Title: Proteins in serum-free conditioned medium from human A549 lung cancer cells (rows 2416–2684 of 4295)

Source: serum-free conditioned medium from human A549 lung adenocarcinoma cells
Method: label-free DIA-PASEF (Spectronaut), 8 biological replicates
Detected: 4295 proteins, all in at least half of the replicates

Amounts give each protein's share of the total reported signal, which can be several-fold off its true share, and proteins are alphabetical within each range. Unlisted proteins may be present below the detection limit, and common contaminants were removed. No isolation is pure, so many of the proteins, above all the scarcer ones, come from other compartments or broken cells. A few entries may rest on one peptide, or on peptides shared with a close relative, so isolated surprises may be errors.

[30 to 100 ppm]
AARSD1 (Alanyl-tRNA editing protein Aarsd1) [Q9BTE6]: usual location: cytoplasm; ABCF2 (ATP-binding cassette sub-family F member 2) [Q9UG63]; ABHD10 (Palmitoyl-protein thioesterase ABHD10, mitochondrial) [Q9NUJ1]: usual location: mitochondrion; ABR (Active breakpoint cluster region-related protein) [Q12979]: usual location: cell projection and dendritic spine; ACADM (Medium-chain specific acyl-CoA dehydrogenase, mitochondrial) [P11310]: usual location: mitochondrion; ACBD3 (Golgi resident protein GCP60) [Q9H3P7]: usual location: Golgi and mitochondrion; ACP2 (Lysosomal acid phosphatase) [P11117]: usual location: lysosome; AKAP13 (A-kinase anchor protein 13) [Q12802]: usual location: cytoplasm and cytosol; ALDH1B1 (Aldehyde dehydrogenase X, mitochondrial) [P30837]: usual location: mitochondrion; AMZ2 (Archaemetzincin-2) [Q86W34]; AP3B1 (AP-3 complex subunit beta-1) [O00203]: usual location: cytoplasmic vesicle and clathrin-coated vesicle membrane; APIP (Methylthioribulose-1-phosphate dehydratase) [Q96GX9]: usual location: cytoplasm.
APPL1 (DCC-interacting protein 13-alpha) [Q9UKG1]: usual location: early endosome membrane and nucleus; ARMC1 (Armadillo repeat-containing protein 1) [Q9NVT9]: usual location: cytoplasm and mitochondrion; ARMT1 (Damage-control phosphatase ARMT1) [Q9H993]; ARRDC1 (Arrestin domain-containing protein 1) [Q8N5I2]: usual location: cell membrane; ASH2L (Set1/Ash2 histone methyltransferase complex subunit ASH2) [Q9UBL3]: usual location: nucleus; ASPSCR1 (Tether containing UBX domain for GLUT4) [Q9BZE9]: usual location: endomembrane system and endoplasmic reticulum; ATG7 (Ubiquitin-like modifier-activating enzyme ATG7) [O95352]: usual location: cytoplasm and preautophagosomal structure; ATR (Serine/threonine-protein kinase ATR) [Q13535]: usual location: nucleus and chromosome; B4GALT3 (Beta-1,4-galactosyltransferase 3) [O60512]: usual location: Golgi; BAG6 (Large proline-rich protein BAG6) [P46379]: usual location: cytoplasm and cytosol; BCL7C (B-cell CLL/lymphoma 7 protein family member C) [Q8WUZ0]; BID (BH3-interacting domain death agonist) [P55957]: usual location: cytoplasm and mitochondrion.
BRCC3 (Lys-63-specific deubiquitinase BRCC36) [P46736]: usual location: nucleus and cytoplasm; BRK1 (Protein BRICK1) [Q8WUW1]: usual location: cytoplasm and cytoskeleton; CAP2 (Adenylyl cyclase-associated protein 2) [P40123]: usual location: cell membrane; CARS2 (Probable cysteine--tRNA ligase, mitochondrial) [Q9HA77]: usual location: mitochondrion; CD14 (Monocyte differentiation antigen CD14) [P08571]: usual location: cell membrane and secreted; CDC73 (Parafibromin) [Q6P1J9]: usual location: nucleus; CDH11 (Cadherin-11) [P55287]: usual location: cell membrane; CDH6 (Cadherin-6) [P55285]: usual location: cell membrane; CHCHD2 (Coiled-coil-helix-coiled-coil-helix domain-containing protein 2) [Q9Y6H1]: usual location: nucleus and mitochondrion; CKS1B (Cyclin-dependent kinases regulatory subunit 1) [P61024]; COL9A1 (Collagen alpha-1(IX) chain) [P20849]: usual location: secreted and extracellular space; COPS3 (COP9 signalosome complex subunit 3) [Q9UNS2]: usual location: cytoplasm and nucleus.
CORO1A (Coronin-1A) [P31146]: usual location: cytoplasm and cytoskeleton; CPOX (Oxygen-dependent coproporphyrinogen-III oxidase, mitochondrial) [P36551]: usual location: mitochondrion; CPSF2 (Cleavage and polyadenylation specificity factor subunit 2) [Q9P2I0]: usual location: nucleus; CSNK2A1/CSNK2A3 (Casein kinase II subunit alpha) [P68400]: usual location: nucleus; CUL2 (Cullin-2) [Q13617]: usual location: nucleus; CUX1 (Homeobox protein cut-like 1) [P39880]: usual location: nucleus; DCBLD1 (Discoidin, CUB and LCCL domain-containing protein 1) [Q8N8Z6]: usual location: membrane; DCTN4 (Dynactin subunit 4) [Q9UJW0]: usual location: cytoplasm and cytoskeleton; DHX30 (ATP-dependent RNA helicase DHX30) [Q7L2E3]: usual location: cytoplasm and mitochondrion; DLAT (Dihydrolipoyllysine-residue acetyltransferase component of pyruvate dehydrogenase complex, mitochondrial) [P10515]: usual location: mitochondrion; DNAJC2 (DnaJ homolog subfamily C member 2) [Q99543]: usual location: nucleus and cytoplasm; DPY30 (Protein dpy-30 homolog) [Q9C005]: usual location: nucleus and Golgi.
EDC4 (Enhancer of mRNA-decapping protein 4) [Q6P2E9]: usual location: cytoplasm and p-body; EEF1A2 (Elongation factor 1-alpha 2) [Q05639]: usual location: endoplasmic reticulum; EIF2AK2 (Interferon-induced, double-stranded RNA-activated protein kinase) [P19525]: usual location: cytoplasm and nucleus; EIF2B5 (Translation initiation factor eIF2B subunit epsilon) [Q13144]: usual location: cytoplasm and cytosol; EIF3M (Eukaryotic translation initiation factor 3 subunit M) [Q7L2H7]: usual location: cytoplasm; ENPP2 (Autotaxin) [Q13822]: usual location: secreted; EPHA2 (Ephrin type-A receptor 2) [P29317]: usual location: cell membrane and cell projection; FAHD1 (Oxaloacetate tautomerase FAHD1, mitochondrial) [Q6P587]: usual location: mitochondrion and cytoplasm; FAM234A (Protein FAM234A) [Q9H0X4]: usual location: membrane; FGFRL1 (Fibroblast growth factor receptor-like 1) [Q8N441]: usual location: membrane; FOXK1 (Forkhead box protein K1) [P85037]: usual location: nucleus and cytoplasm; FXN (Frataxin, mitochondrial) [Q16595]: usual location: mitochondrion and cytoplasm.
GABARAPL1 (Gamma-aminobutyric acid receptor-associated protein-like 1) [Q9H0R8]: usual location: cytoplasmic vesicle and autophagosome; GALNT16 (Polypeptide N-acetylgalactosaminyltransferase 16) [Q8N428]: usual location: Golgi; GNE (Bifunctional UDP-N-acetylglucosamine 2-epimerase/N-acetylmannosamine kinase) [Q9Y223]: usual location: cytoplasm and cytosol; HACD3 (Very-long-chain (3R)-3-hydroxyacyl-CoA dehydratase 3) [Q9P035]: usual location: endoplasmic reticulum; HADHA (Trifunctional enzyme subunit alpha, mitochondrial) [P40939]: usual location: mitochondrion; HGD (Homogentisate 1,2-dioxygenase) [Q93099]; HS1BP3 (HCLS1-binding protein 3) [Q53T59]; HS3ST1 (Heparan sulfate glucosamine 3-O-sulfotransferase 1) [O14792]: usual location: Golgi; IFT25 (Intraflagellar transport protein 25 homolog) [Q9Y547]: usual location: cell projection and cilium; IGBP1 (Immunoglobulin-binding protein 1) [P78318]: usual location: cytoplasm; ILKAP (Integrin-linked kinase-associated serine/threonine phosphatase 2C) [Q9H0C8]: usual location: cytoplasm; KDM1A (Lysine-specific histone demethylase 1A) [O60341]: usual location: nucleus and chromosome.
KIAA0319 (Dyslexia-associated protein KIAA0319) [Q5VV43]: usual location: cell membrane and early endosome membrane; KLC2 (Kinesin light chain 2) [Q9H0B6]: usual location: cytoplasm and cytoskeleton; LMO7 (LIM domain only protein 7) [Q8WWI1]; LONP1 (Lon protease homolog, mitochondrial) [P36776]: usual location: mitochondrion; LRP11 (Low-density lipoprotein receptor-related protein 11) [Q86VZ4]: usual location: membrane; LRSAM1 (E3 ubiquitin-protein ligase LRSAM1) [Q6UWE0]: usual location: cytoplasm; LUC7L2 (Putative RNA-binding protein Luc7-like 2) [Q9Y383]: usual location: nucleus and nucleoplasm; MAN2A2 (Alpha-mannosidase 2x) [P49641]: usual location: Golgi; MANEAL (Glycoprotein endo-alpha-1,2-mannosidase-like protein) [Q5VSG8]: usual location: Golgi; MAPK14 (Mitogen-activated protein kinase 14) [Q16539]: usual location: cytoplasm and nucleus; MEPCE (7SK snRNA methylphosphate capping enzyme) [Q7L2J0]: usual location: nucleus; MGST1 (Microsomal glutathione S-transferase 1) [P10620]: usual location: endoplasmic reticulum and mitochondrion.
MRI1 (Methylthioribose-1-phosphate isomerase) [Q9BV20]: usual location: nucleus and cytoplasm; MSRA (Mitochondrial peptide methionine sulfoxide reductase) [Q9UJ68]: usual location: mitochondrion and cytoplasm; MVD (Diphosphomevalonate decarboxylase) [P53602]: usual location: cytoplasm; NCAM1 (Neural cell adhesion molecule 1) [P13591]: usual location: cell membrane and secreted; NCAPD2 (Condensin complex subunit 1) [Q15021]: usual location: nucleus and cytoplasm; NCAPH (Condensin complex subunit 2) [Q15003]: usual location: nucleus and cytoplasm; NDUFAB1 (Acyl carrier protein, mitochondrial) [O14561]: usual location: mitochondrion; NID2 (Nidogen-2) [Q14112]: usual location: secreted and extracellular space; NMI (N-myc-interactor) [Q13287]: usual location: cytoplasm and nucleus; NR2C2AP (Nuclear receptor 2C2-associated protein) [Q86WQ0]: usual location: nucleus; NUBP1 (Cytosolic Fe-S cluster assembly factor NUBP1) [P53384]: usual location: cytoplasm and nucleus; OCRL (Inositol polyphosphate 5-phosphatase OCRL) [Q01968]: usual location: cytoplasmic vesicle and phagosome membrane.
OSTF1 (Osteoclast-stimulating factor 1) [Q92882]: usual location: cytoplasm; P4HA1 (Prolyl 4-hydroxylase subunit alpha-1) [P13674]: usual location: endoplasmic reticulum; P4HA2 (Prolyl 4-hydroxylase subunit alpha-2) [O15460]: usual location: endoplasmic reticulum; PAK2 (Serine/threonine-protein kinase PAK 2) [Q13177]: usual location: cytoplasm and nucleus; PCDHGC3 (Protocadherin gamma-C3) [Q9UN70]: usual location: cell membrane; PDHA1 (Pyruvate dehydrogenase E1 component subunit alpha, somatic form, mitochondrial) [P08559]: usual location: mitochondrion; PFKL (ATP-dependent 6-phosphofructokinase, liver type) [P17858]: usual location: cytoplasm; PGAM5 (Serine/threonine-protein phosphatase PGAM5, mitochondrial) [Q96HS1]: usual location: mitochondrion; PLA1A (Phospholipase A1 member A) [Q53H76]: usual location: secreted; PLCB3 (1-phosphatidylinositol 4,5-bisphosphate phosphodiesterase beta-3) [Q01970]: usual location: cytoplasm and membrane; PMPCB (Mitochondrial-processing peptidase subunit beta) [O75439]: usual location: mitochondrion; PPP1R12C (Protein phosphatase 1 regulatory subunit 12C) [Q9BZL4]: usual location: cytoplasm and cytoskeleton.
PPP2R5E (Serine/threonine-protein phosphatase 2A 56 kDa regulatory subunit epsilon isoform) [Q16537]: usual location: cytoplasm; PPT2 (Lysosomal thioesterase PPT2) [Q9UMR5]: usual location: lysosome; PRKAR1A (cAMP-dependent protein kinase type I-alpha regulatory subunit) [P10644]: usual location: cell membrane; PRRC1 (Protein PRRC1) [Q96M27]: usual location: Golgi and cytoplasm; PSME4 (Proteasome activator complex subunit 4) [Q14997]: usual location: cytoplasm and cytosol; PSMG1 (Proteasome assembly chaperone 1) [O95456]: usual location: cytoplasm and endoplasmic reticulum; PTER (N-acetyltaurine hydrolase) [Q96BW5]: usual location: cytoplasm and cytosol; PTPN12 (Tyrosine-protein phosphatase non-receptor type 12) [Q05209]: usual location: cytoplasm and cell junction; RAB4A (Ras-related protein Rab-4A) [P20338]: usual location: membrane and cytoplasm; RAD50 (DNA repair protein RAD50) [Q92878]: usual location: nucleus and chromosome; RBKS (Ribokinase) [Q9H477]: usual location: cytoplasm and nucleus; RBM17 (Splicing factor 45) [Q96I25]: usual location: nucleus.
RTCA (RNA 3'-terminal phosphate cyclase) [O00442]: usual location: nucleus and nucleoplasm; RTN4R (Reticulon-4 receptor) [Q9BZR6]: usual location: cell membrane and membrane raft; SART1 (U4/U6.U5 tri-snRNP-associated protein 1) [O43290]: usual location: nucleus; SCARB2 (Lysosome membrane protein 2) [Q14108]: usual location: lysosome; SCFD1 (Sec1 family domain-containing protein 1) [Q8WVM8]: usual location: cytoplasm and endoplasmic reticulum; SEMA4C (Semaphorin-4C) [Q9C0C4]: usual location: postsynaptic density membrane and cytoplasmic vesicle; SEMA6B (Semaphorin-6B) [Q9H3T3]: usual location: cell membrane; SEPTIN10 (Septin-10) [Q9P0V9]: usual location: cytoplasm and cytoskeleton; SERPINB7 (Serpin B7) [O75635]: usual location: cytoplasm; SIRT1 (NAD-dependent protein deacetylase sirtuin-1) [Q96EB6]: usual location: nucleus and pml body; SLC29A1 (Equilibrative nucleoside transporter 1) [Q99808]: usual location: basolateral cell membrane and apical cell membrane; SMARCB1 (SWI/SNF-related matrix-associated actin-dependent regulator of chromatin subfamily B member 1) [Q12824]: usual location: nucleus.
SMC2 (Structural maintenance of chromosomes protein 2) [O95347]: usual location: nucleus and cytoplasm; SMC3 (Structural maintenance of chromosomes protein 3) [Q9UQE7]: usual location: nucleus and chromosome; SMPD1 (Sphingomyelin phosphodiesterase) [P17405]: usual location: lysosome and lipid droplet; SMU1 (WD40 repeat-containing protein SMU1) [Q2TAY7]: usual location: cytoplasm and nucleus; SNX15 (Sorting nexin-15) [Q9NRS6]: usual location: cytoplasm and membrane; SNX9 (Sorting nexin-9) [Q9Y5X1]: usual location: cytoplasmic vesicle membrane and cell membrane; SON (Protein SON) [P18583]: usual location: nucleus; SORBS3 (Vinexin) [O60504]: usual location: cell junction and cytoplasm; STK24 (Serine/threonine-protein kinase 24) [Q9Y6E0]: usual location: cytoplasm and nucleus; STK4 (Serine/threonine-protein kinase 4) [Q13043]: usual location: cytoplasm and nucleus; STRN3 (Striatin-3) [Q13033]: usual location: cytoplasm and membrane; STXBP2 (Syntaxin-binding protein 2) [Q15833].
TAOK1 (Serine/threonine-protein kinase TAO1) [Q7L7X3]: usual location: cytoplasm; TBC1D15 (TBC1 domain family member 15) [Q8TC07]: usual location: cytoplasm; TESC (Calcineurin B homologous protein 3) [Q96BS2]: usual location: nucleus and cytoplasm; TFAM (Transcription factor A, mitochondrial) [Q00059]: usual location: mitochondrion; THUMPD3 (tRNA (guanine(6)-N(2))-methyltransferase THUMP3) [Q9BV44]: usual location: cytoplasm; TRIP6 (Thyroid receptor-interacting protein 6) [Q15654]: usual location: cytoplasm and cytoskeleton; TSG101 (Tumor susceptibility gene 101 protein) [Q99816]: usual location: cytoplasm and early endosome membrane; TSPAN6 (Tetraspanin-6) [O43657]: usual location: membrane; U2AF1 (Splicing factor U2AF 35 kDa subunit) [Q01081]: usual location: nucleus; UBQLN4 (Ubiquilin-4) [Q9NRR5]: usual location: nucleus and cytoplasm; USP15 (Ubiquitin carboxyl-terminal hydrolase 15) [Q9Y4E8]: usual location: cytoplasm and nucleus; VPS26B (Vacuolar protein sorting-associated protein 26B) [Q4G0F5]: usual location: cytoplasm and membrane.
VPS36 (Vacuolar protein-sorting-associated protein 36) [Q86VN1]: usual location: cytoplasm and endosome; VSIR (V-type immunoglobulin domain-containing suppressor of T-cell activation) [Q9H7M9]: usual location: cell membrane; WDR70 (WD repeat-containing protein 70) [Q9NW82]; WNK4 (Serine/threonine-protein kinase WNK4) [Q96J92]: usual location: cell junction and tight junction; XYLB (Xylulose kinase) [O75191]; YME1L1 (ATP-dependent zinc metalloprotease YME1L1) [Q96TA2]: usual location: mitochondrion; ZC3HAV1 (Zinc finger CCCH-type antiviral protein 1) [Q7Z2W4]: usual location: cytoplasm and nucleus; ZNF185 (Zinc finger protein 185) [O15231]: usual location: cytoplasm and cytoskeleton.

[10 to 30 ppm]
AAMDC (Mth938 domain-containing protein) [Q9H7C9]: usual location: cytoplasm; ABCC1 (Multidrug resistance-associated protein 1) [P33527]: usual location: cell membrane and basolateral cell membrane; ABCF1 (ATP-binding cassette sub-family F member 1) [Q8NE71]: usual location: cytoplasm and nucleus; ACOT9 (Acyl-coenzyme A thioesterase 9, mitochondrial) [Q9Y305]: usual location: mitochondrion; AHCYL1 (S-adenosylhomocysteine hydrolase-like protein 1) [O43865]: usual location: endoplasmic reticulum and cytoplasm; ARL2BP (ADP-ribosylation factor-like protein 2-binding protein) [Q9Y2Y0]: usual location: cytoplasm and mitochondrion; ATP5F1C (ATP synthase F(1) complex subunit gamma, mitochondrial) [P36542]: usual location: mitochondrion; ATP6V1H (V-type proton ATPase subunit H) [Q9UI12]: usual location: cytoplasmic vesicle and clathrin-coated vesicle membrane; AURKC (Aurora kinase C) [Q9UQB9]: usual location: nucleus and chromosome; BCAT1 (Branched-chain-amino-acid aminotransferase, cytosolic) [P54687]: usual location: cytoplasm; C1QTNF6 (Complement C1q tumor necrosis factor-related protein 6) [Q9BXI9]: usual location: secreted; CETN2 (Centrin-2) [P41208]: usual location: cytoplasm and cytoskeleton; CHCHD3 (MICOS complex subunit MIC19) [Q9NX63]: usual location: mitochondrion and cytoplasm; CHCHD4 (Mitochondrial intermembrane space import and assembly protein 40) [Q8N4Q1]: usual location: mitochondrion; CIAO2B (Cytosolic iron-sulfur assembly component 2B) [Q9Y3D0]: usual location: nucleus and cytoplasm; CKAP5 (Cytoskeleton-associated protein 5) [Q14008]: usual location: cytoplasm and cytoskeleton; COG4 (Conserved oligomeric Golgi complex subunit 4) [Q9H9E3]: usual location: cytoplasm and cytosol; COMMD5 (COMM domain-containing protein 5) [Q9GZQ3]: usual location: cytoplasm and nucleus.
CSNK1D (Casein kinase I isoform delta) [P48730]: usual location: cytoplasm and nucleus; CST6 (Cystatin-M) [Q15828]: usual location: secreted; CTNND1 (Catenin delta-1) [O60716]: usual location: cell junction and adherens junction; CUL5 (Cullin-5) [Q93034]: usual location: nucleus; DHX36 (ATP-dependent DNA/RNA helicase DHX36) [Q9H2U1]: usual location: nucleus and cytoplasm; DLK2 (Protein delta homolog 2) [Q6UY11]: usual location: membrane; DNAAF5 (Dynein axonemal assembly factor 5) [Q86Y56]: usual location: cytoplasm and dynein axonemal particle; DNAJC10 (DnaJ homolog subfamily C member 10) [Q8IXB1]: usual location: endoplasmic reticulum; DNAJC13 (DnaJ homolog subfamily C member 13) [O75165]: usual location: early endosome and early endosome membrane; EEA1 (Early endosome antigen 1) [Q15075]: usual location: cytoplasm and early endosome membrane; ETHE1 (Persulfide dioxygenase ETHE1, mitochondrial) [O95571]: usual location: cytoplasm and nucleus; FAM114A1 (Protein NOXP20) [Q8IWE2]: usual location: cytoplasm; FLOT1 (Flotillin-1) [O75955]: usual location: cell membrane and endosome; FXR1 (RNA-binding protein FXR1) [P51114]: usual location: cytoplasm and cytoplasmic ribonucleoprotein granule; GGPS1 (Geranylgeranyl pyrophosphate synthase) [O95749]: usual location: cytoplasm and perinuclear region; GOPC (Golgi-associated PDZ and coiled-coil motif-containing protein) [Q9HD26]: usual location: cytoplasm and Golgi; GPRC5C (G-protein coupled receptor family C group 5 member C) [Q9NQ84]: usual location: cell membrane and cytoplasmic vesicle membrane; H1-10 (Histone H1.10) [Q92522]: usual location: nucleus and chromosome.
HDAC1 (Histone deacetylase 1) [Q13547]: usual location: nucleus; HIP1 (Huntingtin-interacting protein 1) [O00291]: usual location: cytoplasm and nucleus; HNRNPA0 (Heterogeneous nuclear ribonucleoprotein A0) [Q13151]: usual location: nucleus; HPF1 (Histone PARylation factor 1) [Q9NWY4]: usual location: chromosome and nucleus; HSPA14 (Heat shock 70 kDa protein 14) [Q0VDF9]: usual location: cytoplasm and cytosol; ICAM1 (Intercellular adhesion molecule 1) [P05362]: usual location: membrane; IDH3B (Isocitrate dehydrogenase [NAD] subunit beta, mitochondrial) [O43837]: usual location: mitochondrion; IGSF8 (Immunoglobulin superfamily member 8) [Q969P0]: usual location: cell membrane; L3HYPDH (Trans-3-hydroxy-L-proline dehydratase) [Q96EM0]; MAP2 (Microtubule-associated protein 2) [P11137]: usual location: cytoplasm and cytoskeleton; MEGF8 (Multiple epidermal growth factor-like domains protein 8) [Q7Z7M0]: usual location: membrane; METTL5 (rRNA N(6)-adenosine-methyltransferase METTL5) [Q9NRN9]: usual location: nucleus and presynapse; MKI67 (Proliferation marker protein Ki-67) [P46013]: usual location: chromosome and nucleus; MORF4L2 (Mortality factor 4-like protein 2) [Q15014]: usual location: nucleus; MPHOSPH10 (U3 small nucleolar ribonucleoprotein protein MPP10) [O00566]: usual location: nucleus and nucleolus; MTHFD2 (Bifunctional methylenetetrahydrofolate dehydrogenase/cyclohydrolase, mitochondrial) [P13995]: usual location: mitochondrion; MYO1C (Unconventional myosin-Ic) [O00159]: usual location: cytoplasm and nucleus; NARS2 (Asparaginyl-tRNA synthetase) [Q96I59]: usual location: mitochondrion.
NCOA5 (Nuclear receptor coactivator 5) [Q9HCD5]: usual location: nucleus; NFU1 (NFU1 iron-sulfur cluster scaffold homolog, mitochondrial) [Q9UMS0]: usual location: mitochondrion and cytoplasm; NHERF2 (Na(+)/H(+) exchange regulatory cofactor NHE-RF2) [Q15599]: usual location: endomembrane system and nucleus; NIPSNAP3A (Protein NipSnap homolog 3A) [Q9UFN0]: usual location: cytoplasm and cytosol; NMD3 (60S ribosomal export protein NMD3) [Q96D46]: usual location: cytoplasm and nucleus; NOL3 (Nucleolar protein 3) [O60936]: usual location: nucleus and nucleolus; NOP58 (Nucleolar protein 58) [Q9Y2X3]: usual location: nucleus and nucleolus; NUDT10/NUDT11 (Diphosphoinositol polyphosphate phosphohydrolase 3-alpha) [Q8NFP7]: usual location: cytoplasm; NUDT19 (Acyl-coenzyme A diphosphatase NUDT19) [A8MXV4]: usual location: peroxisome; NXPE3 (NXPE family member 3) [Q969Y0]: usual location: secreted; OGFOD1 (Prolyl 3-hydroxylase OGFOD1) [Q8N543]: usual location: cytoplasm and nucleus; OXSR1 (Serine/threonine-protein kinase OSR1) [O95747]: usual location: cytoplasm; PAK1 (Serine/threonine-protein kinase PAK 1) [Q13153]: usual location: cytoplasm and cell junction; PAPOLA (Poly(A) polymerase alpha) [P51003]: usual location: cytoplasm and nucleus; PIKFYVE (1-phosphatidylinositol 3-phosphate 5-kinase) [Q9Y2I7]: usual location: endosome membrane and early endosome membrane; PM20D2 (Xaa-Arg dipeptidase) [Q8IYS1]; POLDIP2 (Polymerase delta-interacting protein 2) [Q9Y2S7]: usual location: mitochondrion and nucleus; POLR2A (DNA-directed RNA polymerase II subunit RPB1) [P24928]: usual location: nucleus and cytoplasm.
POLR2G (DNA-directed RNA polymerase II subunit RPB7) [P62487]: usual location: nucleus; POLR2H (DNA-directed RNA polymerases I, II, and III subunit RPABC3) [P52434]: usual location: nucleus and nucleolus; PPIL4 (Peptidyl-prolyl cis-trans isomerase-like 4) [Q8WUA2]: usual location: nucleus; PPP4R3B (Serine/threonine-protein phosphatase 4 regulatory subunit 3B) [Q5MIZ7]: usual location: cytoplasm and cytoskeleton; PPWD1 (Peptidylprolyl isomerase domain and WD repeat-containing protein 1) [Q96BP3]: usual location: nucleus; PTPRU (Receptor-type tyrosine-protein phosphatase U) [Q92729]: usual location: cell junction and cell membrane; PURA (Transcriptional activator protein Pur-alpha) [Q00577]: usual location: nucleus; RAB3GAP2 (Rab3 GTPase-activating protein non-catalytic subunit) [Q9H2M9]: usual location: cytoplasm and endoplasmic reticulum; RCCD1 (RCC1 domain-containing protein 1) [A6NED2]: usual location: chromosome; RPL18A (Large ribosomal subunit protein eL20) [Q02543]: usual location: cytoplasm; RTN3 (Reticulon-3) [O95197]: usual location: endoplasmic reticulum and Golgi; SCARB1 (Scavenger receptor class B member 1) [Q8WTV0]: usual location: cell membrane and membrane; SCLY (Selenocysteine lyase) [Q96I15]: usual location: cytoplasm and cytosol; SEC24A (Protein transport protein Sec24A) [O95486]: usual location: cytoplasmic vesicle and copii-coated vesicle membrane; SERPINA6 (Corticosteroid-binding globulin) [P08185]: usual location: secreted; SKIC3 (Superkiller complex protein 3) [Q6PGP7]: usual location: cytoplasm and nucleus; SLIT3 (Slit homolog 3 protein) [O75094]: usual location: secreted; SPOCK2 (Testican-2) [Q92563]: usual location: secreted and extracellular space.
STRN4 (Striatin-4) [Q9NRL3]: usual location: cytoplasm; STXBP3 (Syntaxin-binding protein 3) [O00186]: usual location: cytoplasm and cytosol; SYNE1 (Nesprin-1) [Q8NF91]: usual location: nucleus and cytoplasm; THUMPD1 (THUMP domain-containing protein 1) [Q9NXG2]; UBAP2 (Ubiquitin-associated protein 2) [Q5T6F2]: usual location: nucleus and chromosome; UMPS (Uridine 5'-monophosphate synthase) [P11172]; UNC119B (Protein unc-119 homolog B) [A6NIH7]: usual location: cell projection and cilium; URI1 (Unconventional prefoldin RPB5 interactor 1) [O94763]: usual location: nucleus and cytoplasm; USP11 (Ubiquitin carboxyl-terminal hydrolase 11) [P51784]: usual location: nucleus and cytoplasm; VTI1B (Vesicle transport through interaction with t-SNAREs homolog 1B) [Q9UEU0]: usual location: early endosome membrane and late endosome membrane; WDR33 (pre-mRNA 3' end processing protein WDR33) [Q9C0J8]: usual location: nucleus; WDR43 (WD repeat-containing protein 43) [Q15061]: usual location: nucleus and nucleolus; WDR82 (WD repeat-containing protein 82) [Q6UXN9]: usual location: nucleus and chromosome; ZPR1 (Zinc finger protein ZPR1) [O75312]: usual location: nucleus and nucleolus; ZW10 (Centromere/kinetochore protein zw10 homolog) [O43264]: usual location: cytoplasm and endoplasmic reticulum.